GCSAML Germinal center-associated signaling and motility-like protein in Homo sapiens

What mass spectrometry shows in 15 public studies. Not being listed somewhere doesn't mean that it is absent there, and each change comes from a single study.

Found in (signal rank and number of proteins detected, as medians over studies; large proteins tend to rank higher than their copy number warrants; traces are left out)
skin mast cells: #1000 of 2900 (1 study)
adipose tissue mast cells: #1200 of 3000 (1 study)
platelets: #1700 of 3800 (2 studies, 840 to 2500)
HEL cells: #2700 of 5500 (1 study)
KG-1 cells: #3100 of 6000 (1 study)
peripheral blood mononuclear cells: #3400 of 6500 (2 studies, 2700 to 4200)
KG-1a cells: #3700 of 6000 (1 study)
mobilized peripheral blood CD34+ cells: #4300 of 8300 (1 study)
SET-2 cells: #4000 of 5900 (1 study)
mesenchymal stem cells: #5100 of 7500 (1 study)
leukemic stem/progenitor cells: #5300 of 7800 (1 study)

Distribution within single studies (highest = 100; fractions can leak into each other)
BE-13 cells 100, PEER cells 98, MOLT-16 cells 74, COG-LL-332h cells 42, down to REH cells 5

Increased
TL12-186 (3 µM, 20 h) vs DMSO, in washed human blood platelets incubated in platelet-rich plasma: 1.6x (n=3)
14 days on 3D PDMS scaffolds vs day 0, in CD34-positive hematopoietic stem cells from mobilized peripheral blood of healthy donors, expanded in vitro: 3.4x (n=4)
sodium butyrate (0.5 mM, 5 days) vs undifferentiated, in human HL-60 clone 15 cells: 4x (n=4)
sodium butyrate plus IL-5 (5 days) vs undifferentiated, in human HL-60 clone 15 cells: 10x (n=4)

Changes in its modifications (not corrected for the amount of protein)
S106 phosphorylation (Q5JQS6): CRP-XL (10 µg/ml, 5 min) vs resting, in washed blood platelets from healthy adult volunteers: 3.4x higher (n=5)
S106 phosphorylation (Q5JQS6): SCF (8 min) vs untreated, in human skin-derived mast cells cultured from skin: quantified only in SCF 8 min (n=3)
S106 phosphorylation (Q5JQS6): SCF (30 min) vs untreated, in human skin-derived mast cells cultured from skin: quantified only in SCF 30 min (n=3)
S106 phosphorylation (Q5JQS6): SCF (8 min) vs untreated, in human skin-derived mast cells cultured from foreskin tissue: quantified only in SCF 8 min (n=3)
S106 phosphorylation (Q5JQS6): SCF (30 min) vs untreated, in human skin-derived mast cells cultured from foreskin tissue: quantified only in SCF 30 min (n=3)
S122 phosphorylation (Q5JQS6): SCF (8 min) vs untreated, in human skin-derived mast cells cultured from skin: 3.8x higher (n=3)
S122 phosphorylation (Q5JQS6): SCF (8 min) vs untreated, in human skin-derived mast cells cultured from foreskin tissue: 3.8x higher (n=3)
S94 phosphorylation (Q5JQS6): CRP-XL (10 µg/ml, 5 min) vs resting, in washed blood platelets from healthy adult volunteers: 1.6x lower (n=5)
S94 phosphorylation (Q5JQS6): SCF (8 min) vs untreated, in human skin-derived mast cells cultured from skin: 3.9x lower (n=3)
S94 phosphorylation (Q5JQS6): SCF (30 min) vs untreated, in human skin-derived mast cells cultured from skin: 6.5x lower (n=3)
S94 phosphorylation (Q5JQS6): SCF (8 min) vs untreated, in human skin-derived mast cells cultured from foreskin tissue: 3.9x lower (n=3)
S94 phosphorylation (Q5JQS6): SCF (30 min) vs untreated, in human skin-derived mast cells cultured from foreskin tissue: 6.5x lower (n=3)
T35 phosphorylation (Q5JQS6): SCF (8 min) vs untreated, in human skin-derived mast cells cultured from skin: 3.3x lower (n=3)
T35 phosphorylation (Q5JQS6): SCF (30 min) vs untreated, in human skin-derived mast cells cultured from skin: 3.3x lower (n=3)
T35 phosphorylation (Q5JQS6): SCF (8 min) vs untreated, in human skin-derived mast cells cultured from foreskin tissue: 3.3x lower (n=3)
T35 phosphorylation (Q5JQS6): SCF (30 min) vs untreated, in human skin-derived mast cells cultured from foreskin tissue: 3.3x lower (n=3)
Y110 phosphorylation (Q5JQS6): CRP-XL (10 µg/ml, 5 min) vs resting, in washed blood platelets from healthy adult volunteers: 1.5x higher (n=5)
Y110 phosphorylation (Q5JQS6): SCF (8 min) vs untreated, in human skin-derived mast cells cultured from skin: 2.9x higher (n=3)
Y110 phosphorylation (Q5JQS6): SCF (30 min) vs untreated, in human skin-derived mast cells cultured from skin: 2.9x higher (n=3)
Y110 phosphorylation (Q5JQS6): SCF (8 min) vs untreated, in human skin-derived mast cells cultured from foreskin tissue: 2.9x higher (n=3)
Y110 phosphorylation (Q5JQS6): SCF (30 min) vs untreated, in human skin-derived mast cells cultured from foreskin tissue: 2.9x higher (n=3)
Y89 phosphotyrosine (Q5JQS6): CRP-XL (10 µg/ml, 5 min) vs resting, in washed blood platelets from healthy adult volunteers: 1.8x lower (n=5)